Title: LOC100272648 (Elongation factor 2), Zea mays

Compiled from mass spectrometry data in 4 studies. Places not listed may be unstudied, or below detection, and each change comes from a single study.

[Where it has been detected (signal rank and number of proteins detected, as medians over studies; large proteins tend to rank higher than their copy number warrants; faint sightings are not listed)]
* root: #56 of 1000 (3 studies, 32 to 1200)
* leaf: #230 of 1500 (3 studies, 170 to 430)

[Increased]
* PEG osmotic stress vs control in tolerant line, in leaves of popcorn maize seedlings of the osmotic-tolerant inbred line 1824-2: 1.6-fold (n=3)